# PCP4L1, Purkinje cell protein 4-like protein 1, Homo sapiens

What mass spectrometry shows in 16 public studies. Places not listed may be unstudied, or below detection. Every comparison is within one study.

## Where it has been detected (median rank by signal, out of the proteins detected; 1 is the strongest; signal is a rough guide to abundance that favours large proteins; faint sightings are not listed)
- substantia nigra; no. 1200 of 5000 (2 studies)
- cerebral cortex; no. 2200 of 5600 (1 study)
- dorsolateral prefrontal cortex; no. 1600 of 2800 (1 study)
- hippocampal graft (Homo sapiens with Mus musculus); no. 2800 of 7600 (1 study)
- medulla oblongata; no. 1800 of 2900 (1 study)
- hippocampus; no. 2500 of 4100 (1 study)
- mammary xenograft tumor (Homo sapiens with Mus musculus); no. 4300 of 8300 (1 study)
- TT cells; no. 4500 of 8100 (1 study)
- prefrontal cortex; no. 4700 of 8500 (1 study)
- lung; no. 5500 of 9800 (2 studies, 4500 to 6400)
- cerebral organoids; no. 4900 of 7300 (2 studies, 4400 to 5400)

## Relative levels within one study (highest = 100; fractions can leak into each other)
- T47D cells 100, MDA-MB-157 cells 19, HCC1419 cells 18, MCF7 cells 16, down to CAL-51 cells 8

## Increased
- embryoid bodies differentiated from human HS980 embryonic stem cells vs human HS980 embryonic stem cells | embryoid body differentiation vs undifferentiated stem cells | 1.7× (n=3)

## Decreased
- embryoid bodies differentiated from human H9 embryonic stem cells vs human H9 embryonic stem cells | embryoid body differentiation vs undifferentiated stem cells | 1.8× (n=3)